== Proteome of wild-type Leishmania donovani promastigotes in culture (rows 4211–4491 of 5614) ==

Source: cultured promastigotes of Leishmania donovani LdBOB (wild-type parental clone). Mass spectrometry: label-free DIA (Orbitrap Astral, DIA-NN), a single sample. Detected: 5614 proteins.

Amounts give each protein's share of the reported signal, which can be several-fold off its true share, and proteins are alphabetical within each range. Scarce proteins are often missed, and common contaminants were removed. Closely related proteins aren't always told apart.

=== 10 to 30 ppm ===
{"Symbol": "CGC20_1005", "Protein": "Hypothetical_protein_conserved"}
{"Symbol": "CGC20_11550", "Protein": "Hypothetical_protein_conserved"}
{"Symbol": "CGC20_1400", "Protein": "Amino acid transporter 19, putative"}
{"Symbol": "CGC20_14055", "Protein": "Hypothetical_protein_conserved"}
{"Symbol": "CGC20_14345", "Protein": "Hypothetical_protein_conserved"}
{"Symbol": "CGC20_15750", "Protein": "Phytanoyl-CoA dioxygenase (PhyH) family protein"}
{"Symbol": "CGC20_16900", "Protein": "Phospholipid-transporting ATPase"}
{"Symbol": "CGC20_18770", "Protein": "Uncharacterized protein"}
{"Symbol": "CGC20_18790", "Protein": "Sperm tail C-terminal domain family protein"}
{"Symbol": "CGC20_18900", "Protein": "Hypothetical_protein_conserved"}
{"Symbol": "CGC20_19875", "Protein": "G-patch domain family protein"}
{"Symbol": "CGC20_20860", "Protein": "Hypothetical_protein_conserved"}
{"Symbol": "CGC20_22910", "Protein": "Exocyst complex component Sec3 family protein"}
{"Symbol": "CGC20_26090", "Protein": "Protein ARV"}
{"Symbol": "CGC20_26235", "Protein": "TPR repeat family protein"}
{"Symbol": "CGC20_27710", "Protein": "asparaginase"}
{"Symbol": "CGC20_28490", "Protein": "Hypothetical_protein_conserved"}
{"Symbol": "CGC20_28630", "Protein": "Hypothetical_protein_conserved"}
{"Symbol": "CGC20_29665", "Protein": "Dihydrouridine synthase (Dus) family protein"}
{"Symbol": "CGC20_30070", "Protein": "Ecotin family protein"}
{"Symbol": "CGC20_32115", "Protein": "Protein kinase domain family protein"}
{"Symbol": "CGC20_32125", "Protein": "Hypothetical_protein_conserved"}
{"Symbol": "CGC20_32930", "Protein": "PPPDE domain-containing protein"}
{"Symbol": "CGC20_33195", "Protein": "ATPase associated with various cellular activities (AAA) family protein"}
{"Symbol": "CGC20_33665", "Protein": "Hypothetical_protein_conserved"}
{"Symbol": "CGC20_33915", "Protein": "Mitochondrial carrier family protein"}
{"Symbol": "CGC20_36365", "Protein": "Dual specificity phosphatase, catalytic domain family protein"}
{"Symbol": "CGC20_37255", "Protein": "Zinc-finger of C2H2 type family protein"}
{"Symbol": "CGC20_38980", "Protein": "Got1/Sft2-like family protein"}
{"Symbol": "CGC20_39040", "Protein": "Chaperone protein DNAj, putative"}
{"Symbol": "CGC20_39120", "Protein": "ethanolamine-phosphate cytidylyltransferase"}
{"Symbol": "CGC20_39280", "Protein": "Alb1 family protein"}
{"Symbol": "CGC20_39420", "Protein": "Protein kinase domain family protein"}
{"Symbol": "CGC20_8815", "Protein": "4-coumarate:coa ligase-like protein"}
{"Symbol": "CGC21_0045", "Protein": "Mitochondrial membrane-anchored protein domain-containing protein"}
{"Symbol": "CGC21_0445", "Protein": "Uncharacterized protein"}
{"Symbol": "CGC21_0675", "Protein": "Organic solute transporter Ostalpha family protein"}
{"Symbol": "CGC21_10705", "Protein": "BTB/POZ domain containing protein, putative"}
{"Symbol": "CGC21_10810", "Protein": "Ribosomal protein L7/L12 C-terminal domain family protein"}
{"Symbol": "CGC21_10940", "Protein": "Serine/threonine-protein phosphatase"}
{"Symbol": "CGC21_12525", "Protein": "Phosphatidylinositol-4-phosphate 5-Kinase family protein"}
{"Symbol": "CGC21_12755", "Protein": "General transcription factor IIH subunit 4"}
{"Symbol": "CGC21_13130", "Protein": "Uncharacterized protein"}
{"Symbol": "CGC21_13890", "Protein": "lipoyl(octanoyl) transferase"}
{"Symbol": "CGC21_13990", "Protein": "CCZ1/INTU/HSP4 first Longin domain-containing protein"}
{"Symbol": "CGC21_14035", "Protein": "Flagella associated protein"}
{"Symbol": "CGC21_14405", "Protein": "TatD related DNase family protein"}
{"Symbol": "CGC21_14710", "Protein": "Esterase PHB depolymerase/Prolyl oligopeptidase family, putative"}
{"Symbol": "CGC21_14865", "Protein": "RWD domain-containing protein"}
{"Symbol": "CGC21_15120", "Protein": "Macrocin-O-methyltransferase (TylF) family protein"}
{"Symbol": "CGC21_15505", "Protein": "Ras family protein"}
{"Symbol": "CGC21_16705", "Protein": "Vacuolar protein sorting-associated protein 54 N-terminal domain-containing protein"}
{"Symbol": "CGC21_17400", "Protein": "Oxidoreductase family, NAD-binding Rossmann fold protein"}
{"Symbol": "CGC21_18225", "Protein": "Vacuolar sorting protein 39 domain 2 family protein"}
{"Symbol": "CGC21_18500", "Protein": "Peroxisomal biogenesis factor 11 (PEX11) family protein"}
{"Symbol": "CGC21_18985", "Protein": "RNA binding protein, putative"}
{"Symbol": "CGC21_19205", "Protein": "SNARE protein, putative"}
{"Symbol": "CGC21_19555", "Protein": "Peroxin 13, putative"}
{"Symbol": "CGC21_19620", "Protein": "Uncharacterized protein"}
{"Symbol": "CGC21_19815", "Protein": "Uncharacterized protein"}
{"Symbol": "CGC21_20010", "Protein": "Uncharacterized protein"}
{"Symbol": "CGC21_20180", "Protein": "Ankyrin repeats (3 copies) family protein"}
{"Symbol": "CGC21_20400", "Protein": "Uncharacterized protein"}
{"Symbol": "CGC21_20415", "Protein": "Serine/threonine-protein phosphatase 2A 55 kDa regulatory subunit B"}
{"Symbol": "CGC21_20495", "Protein": "Uncharacterized protein"}
{"Symbol": "CGC21_20720", "Protein": "Complex 1 protein (LYR family) protein"}
{"Symbol": "CGC21_20835", "Protein": "RNA uridylyltransferase"}
{"Symbol": "CGC21_20980", "Protein": "Sec7 domain family protein"}
{"Symbol": "CGC21_21295", "Protein": "Alpha/beta hydrolase family protein"}
{"Symbol": "CGC21_21710", "Protein": "Uncharacterized protein"}
{"Symbol": "CGC21_22170", "Protein": "Uncharacterized protein"}
{"Symbol": "CGC21_22210", "Protein": "Amastin surface glycofamily protein"}
{"Symbol": "CGC21_2235", "Protein": "Trichohyalin"}
{"Symbol": "CGC21_22775", "Protein": "Tetratricopeptide repeat family protein"}
{"Symbol": "CGC21_24605", "Protein": "Pentatricopeptide repeat domain family protein"}
{"Symbol": "CGC21_24750", "Protein": "Hypothetical_protein_conserved"}
{"Symbol": "CGC21_25315", "Protein": "Uncharacterized protein"}
{"Symbol": "CGC21_25340", "Protein": "adenylate kinase"}
{"Symbol": "CGC21_25935", "Protein": "SBDS protein C-terminal domain family protein"}
{"Symbol": "CGC21_25940", "Protein": "Calponin-homology (CH) domain-containing protein"}
{"Symbol": "CGC21_2600", "Protein": "Mitochondrial exoribonuclease DSS-1, putative"}
{"Symbol": "CGC21_27530", "Protein": "Uncharacterized protein"}
{"Symbol": "CGC21_28125", "Protein": "Thioredoxin-like family protein"}
{"Symbol": "CGC21_28860", "Protein": "Nuclear condensing complex subunit, C-term domain family protein"}
{"Symbol": "CGC21_28875", "Protein": "3',5'-cyclic nucleotide phosphodiesterase, putative"}
{"Symbol": "CGC21_28885", "Protein": "Uncharacterized protein"}
{"Symbol": "CGC21_29570", "Protein": "FAD dependent oxidoreductase family protein"}
{"Symbol": "CGC21_29730", "Protein": "Calcium-activated BK potassium channel alpha subunit family protein"}
{"Symbol": "CGC21_31330", "Protein": "SET domain-containing protein"}
{"Symbol": "CGC21_31340", "Protein": "C3H1-type domain-containing protein"}
{"Symbol": "CGC21_32430", "Protein": "Alpha/beta hydrolase family protein"}
{"Symbol": "CGC21_33775", "Protein": "Major Facilitator Superfamily protein"}
{"Symbol": "CGC21_34010", "Protein": "CID domain-containing protein"}
{"Symbol": "CGC21_34275", "Protein": "Epsilon tubulin, putative"}
{"Symbol": "CGC21_34580", "Protein": "Nodulin-like domain-containing protein"}
{"Symbol": "CGC21_34965", "Protein": "Uncharacterized protein"}
{"Symbol": "CGC21_34980", "Protein": "KU80 protein, putative"}
{"Symbol": "CGC21_35190", "Protein": "Uncharacterized protein"}
{"Symbol": "CGC21_35310", "Protein": "non-specific serine/threonine protein kinase"}
{"Symbol": "CGC21_36615", "Protein": "Thymine dioxygenase JBP1"}
{"Symbol": "CGC21_36715", "Protein": "PPPDE putative peptidase domain family protein"}
{"Symbol": "CGC21_37240", "Protein": "DNA replication licensing factor MCM3"}
{"Symbol": "CGC21_37455", "Protein": "Uncharacterized protein"}
{"Symbol": "CGC21_38520", "Protein": "Uncharacterized protein"}
{"Symbol": "CGC21_38555", "Protein": "Centrosomal protein of 19 kDa"}
{"Symbol": "CGC21_38630", "Protein": "Cop9 signalosome complex subunit"}
{"Symbol": "CGC21_4085", "Protein": "Lariat debranching enzyme, C-terminal domain containing protein, putative"}
{"Symbol": "CGC21_4190", "Protein": "Alpha/beta hydrolase family protein"}
{"Symbol": "CGC21_4290", "Protein": "Organic solute transport protein 1 family protein"}
{"Symbol": "CGC21_5450", "Protein": "Uncharacterized protein"}
{"Symbol": "CGC21_5740", "Protein": "Uncharacterized protein"}
{"Symbol": "CGC21_5915", "Protein": "Endonuclease/Exonuclease/phosphatase family protein"}
{"Symbol": "CGC21_5950", "Protein": "Actin family protein"}
{"Symbol": "CGC21_6545", "Protein": "Variant SH3 domain family protein"}
{"Symbol": "CGC21_7565", "Protein": "Integral membrane protein"}
{"Symbol": "CGC21_7740", "Protein": "60Kd inner membrane family protein"}
{"Symbol": "CGC21_8220", "Protein": "Pre-mRNA-splicing factor of RES complex family protein"}
{"Symbol": "CGC21_8265", "Protein": "DUF1308 domain-containing protein"}
{"Symbol": "CGC21_8505", "Protein": "Uncharacterized protein"}
{"Symbol": "CGC21_8905", "Protein": "DnaJ domain containing protein, putative"}
{"Symbol": "KATNAL2", "Protein": "Katanin p60 ATPase-containing subunit A-like 2"}
{"Symbol": "LDBPK_010020", "Protein": "Nocturnin"}
{"Symbol": "LDBPK_010630", "Protein": "DNA-damage inducible protein DDI1-like protein"}
{"Symbol": "LDBPK_020670", "Protein": "Cilia- and flagella-associated protein 58 central coiled coil domain-containing protein"}
{"Symbol": "LDBPK_030450", "Protein": "Integral membrane protein"}
{"Symbol": "LDBPK_030760", "Protein": "Serine/threonine-protein kinase, putative"}
{"Symbol": "LDBPK_040080", "Protein": "Hypothetical_protein_conserved"}
{"Symbol": "LDBPK_040150", "Protein": "Uncharacterized protein"}
{"Symbol": "LDBPK_040560", "Protein": "cDENN domain-containing protein"}
{"Symbol": "LDBPK_040890", "Protein": "Tetratricopeptide repeat family protein"}
{"Symbol": "LDBPK_050650", "Protein": "Leucine Rich repeat family protein"}
{"Symbol": "LDBPK_050730", "Protein": "Enkurin domain-containing protein"}
{"Symbol": "LDBPK_050940", "Protein": "Uncharacterized protein"}
{"Symbol": "LDBPK_060520", "Protein": "SpoU rRNA Methylase family, putative"}
{"Symbol": "LDBPK_061150", "Protein": "Uncharacterized protein"}
{"Symbol": "LDBPK_061280", "Protein": "Cysteine dioxygenase"}
{"Symbol": "LDBPK_070030", "Protein": "Histone-lysine N-methyltransferase, H3 lysine-79 specific"}
{"Symbol": "LDBPK_070540", "Protein": "WW domain-containing protein"}
{"Symbol": "LDBPK_080280", "Protein": "Uncharacterized protein"}
{"Symbol": "LDBPK_090060", "Protein": "N-acetylglucosaminylphosphatidylinositol deacetylase"}
{"Symbol": "LDBPK_090440", "Protein": "Uncharacterized protein"}
{"Symbol": "LDBPK_090680", "Protein": "PH domain-containing protein"}
{"Symbol": "LDBPK_090830", "Protein": "Cilia- and flagella-associated protein 299"}
{"Symbol": "LDBPK_091060", "Protein": "PUB domain containing protein, putative"}
{"Symbol": "LDBPK_091350", "Protein": "Kelch motif family protein"}
{"Symbol": "LDBPK_091450", "Protein": "Uncharacterized protein"}
{"Symbol": "LDBPK_100350", "Protein": "Uncharacterized protein"}
{"Symbol": "LDBPK_100720", "Protein": "Uncharacterized protein"}
{"Symbol": "LDBPK_110310", "Protein": "Uncharacterized protein"}
{"Symbol": "LDBPK_110370", "Protein": "Transmembrane protein"}
{"Symbol": "LDBPK_110740", "Protein": "CCZ1/INTU/HSP4 first Longin domain-containing protein"}
{"Symbol": "LDBPK_110980", "Protein": "HIT zinc finger containing protein, putative"}
{"Symbol": "LDBPK_120250", "Protein": "SAC3/GANP/THP3 conserved domain-containing protein"}
{"Symbol": "LDBPK_120330", "Protein": "PUM-HD domain-containing protein"}
{"Symbol": "LDBPK_120410", "Protein": "Uncharacterized protein"}
{"Symbol": "LDBPK_120590", "Protein": "Primase 2, putative"}
{"Symbol": "LDBPK_130050", "Protein": "Ribonuclease"}
{"Symbol": "LDBPK_130580", "Protein": "PSP1 C-terminal domain-containing protein"}
{"Symbol": "LDBPK_130700", "Protein": "IQ calmodulin-binding motif family protein"}
{"Symbol": "LDBPK_130920", "Protein": "Uncharacterized protein"}
{"Symbol": "LDBPK_131010", "Protein": "Hypothetical_protein_conserved"}
{"Symbol": "LDBPK_140290", "Protein": "NAD-dependent epimerase/dehydratase domain-containing protein"}
{"Symbol": "LDBPK_140360", "Protein": "CW-type domain-containing protein"}
{"Symbol": "LDBPK_141040", "Protein": "Sodium/hydrogen exchanger, putative"}
{"Symbol": "LDBPK_150970", "Protein": "Uncharacterized protein"}
{"Symbol": "LDBPK_151420", "Protein": "Papain-like cysteine peptidase (DUF1796), putative"}
{"Symbol": "LDBPK_151650", "Protein": "Uncharacterized protein"}
{"Symbol": "LDBPK_161110", "Protein": "Hypothetical_protein_conserved"}
{"Symbol": "LDBPK_161620", "Protein": "Timeless N-terminal domain-containing protein"}
{"Symbol": "LDBPK_170770", "Protein": "Protein kinase, putative"}
{"Symbol": "LDBPK_171300", "Protein": "Uncharacterized protein"}
{"Symbol": "LDBPK_171400", "Protein": "Hypothetical_protein_conserved"}
{"Symbol": "LDBPK_180760", "Protein": "Zinc-finger of C2H2 type/Zinc-finger double-stranded RNA-binding, putative"}
{"Symbol": "LDBPK_181130", "Protein": "AN1-like Zinc finger containing protein, putative"}
{"Symbol": "LDBPK_190070", "Protein": "DnaJ domain containing protein, putative"}
{"Symbol": "LDBPK_190550", "Protein": "Calponin-homology (CH) domain-containing protein"}
{"Symbol": "LDBPK_200350", "Protein": "Uncharacterized protein"}
{"Symbol": "LDBPK_200560", "Protein": "RNA polymerase subunit, putative"}
{"Symbol": "LDBPK_201340", "Protein": "Calpain-like cysteine peptidase, putative"}
{"Symbol": "LDBPK_210110", "Protein": "Uncharacterized protein"}
{"Symbol": "LDBPK_211920", "Protein": "Hypothetical_protein_conserved"}
{"Symbol": "LDBPK_220280", "Protein": "Cyclic nucleotide-binding domain-containing protein"}
{"Symbol": "LDBPK_220320", "Protein": "Translin-associated factor X-interacting protein 1 N-terminal domain-containing protein"}
{"Symbol": "LDBPK_220400", "Protein": "Rab-GAP TBC domain-containing protein"}
{"Symbol": "LDBPK_220410", "Protein": "Peptidyl-prolyl cis-trans isomerase"}
{"Symbol": "LDBPK_220870", "Protein": "Major facilitator superfamily (MFS) profile domain-containing protein"}
{"Symbol": "LDBPK_221150", "Protein": "Uncharacterized protein"}
{"Symbol": "LDBPK_230520", "Protein": "Uncharacterized protein"}
{"Symbol": "LDBPK_230910", "Protein": "G domain-containing protein"}
{"Symbol": "LDBPK_231040", "Protein": "Uncharacterized protein"}
{"Symbol": "LDBPK_231470", "Protein": "Hypothetical_protein_conserved"}
{"Symbol": "LDBPK_231480", "Protein": "Hypothetical_protein_conserved"}
{"Symbol": "LDBPK_231780", "Protein": "RING-type E3 ubiquitin transferase"}
{"Symbol": "LDBPK_241130", "Protein": "Formin, putative"}
{"Symbol": "LDBPK_241140", "Protein": "EF-hand domain-containing protein"}
{"Symbol": "LDBPK_241320", "Protein": "WASH complex subunit 7 family protein"}
{"Symbol": "LDBPK_250090", "Protein": "Qc-SNARE protein, putative"}
{"Symbol": "LDBPK_251180", "Protein": "Knr4/Smi1-like domain-containing protein"}
{"Symbol": "LDBPK_252020", "Protein": "Hypothetical_protein_conserved"}
{"Symbol": "LDBPK_260070", "Protein": "Uncharacterized protein"}
{"Symbol": "LDBPK_260510", "Protein": "Uncharacterized protein"}
{"Symbol": "LDBPK_260690", "Protein": "Uncharacterized protein"}
{"Symbol": "LDBPK_260740", "Protein": "Uncharacterized protein"}
{"Symbol": "LDBPK_261170", "Protein": "Uncharacterized protein"}
{"Symbol": "LDBPK_261190", "Protein": "Aldo/keto reductase, putative"}
{"Symbol": "LDBPK_261210", "Protein": "BRCT domain-containing protein"}
{"Symbol": "LDBPK_261700", "Protein": "Uncharacterized protein"}
{"Symbol": "LDBPK_261770", "Protein": "Uncharacterized protein"}
{"Symbol": "LDBPK_262010", "Protein": "Zinc finger PHD-type domain-containing protein"}
{"Symbol": "LDBPK_262560", "Protein": "Serine/threonine-protein phosphatase"}
{"Symbol": "LDBPK_262610", "Protein": "Uncharacterized protein"}
{"Symbol": "LDBPK_262650", "Protein": "Uncharacterized protein"}
{"Symbol": "LDBPK_270010", "Protein": "Uncharacterized protein"}
{"Symbol": "LDBPK_270680", "Protein": "Carbohydrate-binding/sugar hydrolysis domain-containing protein"}
{"Symbol": "LDBPK_270700", "Protein": "Hypothetical_protein_conserved"}
{"Symbol": "LDBPK_271700", "Protein": "Protein kinase-like protein"}
{"Symbol": "LDBPK_280070", "Protein": "Uncharacterized protein"}
{"Symbol": "LDBPK_280880", "Protein": "Uncharacterized protein"}
{"Symbol": "LDBPK_281920", "Protein": "Uncharacterized protein"}
{"Symbol": "LDBPK_282010", "Protein": "Palmitoyltransferase"}
{"Symbol": "LDBPK_282410", "Protein": "Hd phosphohydrolase family protein"}
{"Symbol": "LDBPK_291080", "Protein": "Uncharacterized protein"}
{"Symbol": "LDBPK_291550", "Protein": "1-phosphatidylinositol 4-kinase"}
{"Symbol": "LDBPK_291640", "Protein": "Uncharacterized protein"}
{"Symbol": "LDBPK_292280", "Protein": "tRNA-uridine aminocarboxypropyltransferase"}
{"Symbol": "LDBPK_292590", "Protein": "Uncharacterized protein"}
{"Symbol": "LDBPK_300100", "Protein": "Guanine nucleotide-binding protein subunit beta-like protein"}
{"Symbol": "LDBPK_300530", "Protein": "Leucine Rich repeat family protein"}
{"Symbol": "LDBPK_302060", "Protein": "RING-type domain-containing protein"}
{"Symbol": "LDBPK_302330", "Protein": "SET domain containing protein, putative"}
{"Symbol": "LDBPK_302450", "Protein": "TPR repeat family protein"}
{"Symbol": "LDBPK_302850", "Protein": "GTPase activator-like protein"}
{"Symbol": "LDBPK_311340", "Protein": "PPM-type phosphatase domain-containing protein"}
{"Symbol": "LDBPK_311920", "Protein": "Mannosyltransferase-like protein"}
{"Symbol": "LDBPK_311940", "Protein": "Uncharacterized protein"}
{"Symbol": "LDBPK_311990", "Protein": "Integral membrane protein"}
{"Symbol": "LDBPK_313170", "Protein": "Cyclase, putative"}
{"Symbol": "LDBPK_320210", "Protein": "Uncharacterized protein"}
{"Symbol": "LDBPK_320810", "Protein": "Ribosome control protein 1 domain-containing protein"}
{"Symbol": "LDBPK_321200", "Protein": "Kinetoplast polyadenylation/uridylation factor 2"}
{"Symbol": "LDBPK_321530", "Protein": "TRAF3-interacting protein 1 N-terminal domain-containing protein"}
{"Symbol": "LDBPK_322370", "Protein": "Uncharacterized protein"}
{"Symbol": "LDBPK_322420", "Protein": "Membrane associated protein-like protein"}
{"Symbol": "LDBPK_322770", "Protein": "superoxide dismutase"}
{"Symbol": "LDBPK_323700", "Protein": "Uncharacterized protein"}
{"Symbol": "LDBPK_330110", "Protein": "Hypothetical_protein_conserved"}
{"Symbol": "LDBPK_330230", "Protein": "Uncharacterized protein"}
{"Symbol": "LDBPK_330610", "Protein": "NF-kappa-B-activating protein C-terminal domain-containing protein"}
{"Symbol": "LDBPK_330990", "Protein": "Uncharacterized protein"}
{"Symbol": "LDBPK_331000", "Protein": "Guanine nucleotide-binding protein subunit beta-like protein"}
{"Symbol": "LDBPK_331070", "Protein": "PSP1 C-terminal domain-containing protein"}
{"Symbol": "LDBPK_331180", "Protein": "Uncharacterized protein"}
{"Symbol": "LDBPK_331570", "Protein": "Uncharacterized protein"}
{"Symbol": "LDBPK_332230", "Protein": "Phosphoglycerate mutase, putative"}
{"Symbol": "LDBPK_332390", "Protein": "mannosyl-glycoprotein endo-beta-N-acetylglucosaminidase"}
{"Symbol": "LDBPK_333170", "Protein": "Uncharacterized protein"}
{"Symbol": "LDBPK_333290", "Protein": "Exportin-1/Importin-beta-like domain-containing protein"}
{"Symbol": "LDBPK_340640", "Protein": "Uncharacterized protein"}
{"Symbol": "LDBPK_341250", "Protein": "Hypothetical_protein_conserved"}
{"Symbol": "LDBPK_341280", "Protein": "Uncharacterized protein"}
{"Symbol": "LDBPK_342070", "Protein": "Uncharacterized protein"}
{"Symbol": "LDBPK_342300", "Protein": "WD domain, G-beta repeat family protein"}
{"Symbol": "LDBPK_343880", "Protein": "Uncharacterized protein"}
{"Symbol": "LDBPK_344040", "Protein": "DNA polymerase delta subunit 3"}
{"Symbol": "LDBPK_350560", "Protein": "Phosphatidylinositol-4-phosphate 5-kinase-like, putative"}
{"Symbol": "LDBPK_351770", "Protein": "Hypothetical_protein_conserved"}
{"Symbol": "LDBPK_354320", "Protein": "Ubiquinone biosynthesis O-methyltransferase, mitochondrial"}
{"Symbol": "LDBPK_355150", "Protein": "Hypothetical_protein_conserved"}
{"Symbol": "LDBPK_355340", "Protein": "Uncharacterized protein"}
{"Symbol": "LDBPK_360120", "Protein": "Uncharacterized protein"}
{"Symbol": "LDBPK_360320", "Protein": "Mutt-Nudix-related hydrolase 5, putative"}
{"Symbol": "LDBPK_361350", "Protein": "Gem-associated protein 2"}
{"Symbol": "LDBPK_361640", "Protein": "Guanine nucleotide-binding protein subunit beta-like protein"}
{"Symbol": "LDBPK_363670", "Protein": "Hypothetical_protein_conserved"}
{"Symbol": "LDBPK_364150", "Protein": "Uncharacterized protein"}
{"Symbol": "LDBPK_364370", "Protein": "Uncharacterized protein"}
{"Symbol": "LDBPK_365460", "Protein": "Hypothetical_protein_conserved"}
{"Symbol": "LDBPK_365480", "Protein": "Uncharacterized protein"}
{"Symbol": "LDBPK_365710", "Protein": "Uncharacterized protein"}
{"Symbol": "LDBPK_367160", "Protein": "EF-hand domain-containing protein"}
{"Symbol": "LDBPK_367310", "Protein": "Uncharacterized protein"}